Title: Xenopus tropicalis tadpoles treated with a G6PD inhibitor versus DMSO: negative-ion metabolites

Stage 41 Xenopus tropicalis tadpoles were kept for 24 hours in medium containing 10 µM of a small-molecule inhibitor of glucose-6-phosphate dehydrogenase (G6PD), or in 0.1% DMSO as the vehicle control. G6PD opens the oxidative pentose phosphate pathway, the main cellular source of NADPH. Polar metabolites from whole animals were measured with a targeted negative-ion panel.

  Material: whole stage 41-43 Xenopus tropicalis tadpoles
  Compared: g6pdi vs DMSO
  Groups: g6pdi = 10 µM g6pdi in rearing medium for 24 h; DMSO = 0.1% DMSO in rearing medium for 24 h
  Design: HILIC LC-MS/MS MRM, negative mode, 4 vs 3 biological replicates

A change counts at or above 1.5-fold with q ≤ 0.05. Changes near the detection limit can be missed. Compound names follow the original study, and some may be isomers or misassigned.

Of 90 compounds compared, 7 were higher and 7 lower in “g6pdi” than in “DMSO”.

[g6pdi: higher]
  2-Aminoadipic acid; 2.4×, 4/4 agree
  Arabitol or Xylitol; 1.8×, 4/4 agree
  Pseudouridine; 1.8×, 4/4 agree
  UDP-N-acetylglucosamine; 1.6×, 4/4 agree
  CMP; 1.6×, 4/4 agree
  Phosphoethanolamine; 1.6×, 4/4 agree
  Phenylacetic acid; 1.5×, 4/4 agree

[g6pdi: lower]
  Uric acid; 2.2×, 4/4 agree
  Itaconic acid; 2.2×, 4/4 agree
  3-Hydroxybutyric acid; 2.1×, 4/4 agree
  Orotic acid; 2×, 4/4 agree
  Glucosamine 6-phosphate; 1.7×, 4/4 agree
  2-Oxoglutaric acid; 1.5×, 4/4 agree
  Succinic acid; 1.5×, 4/4 agree

The falls include uric acid, itaconic acid, 3-hydroxybutyrate, orotic acid and the TCA cycle intermediates 2-oxoglutarate and succinate. 2-Aminoadipic acid, pseudouridine and UDP-N-acetylglucosamine rise. Pentose phosphate pathway intermediates are not among the clearest changes, so the effects may extend beyond G6PD inhibition.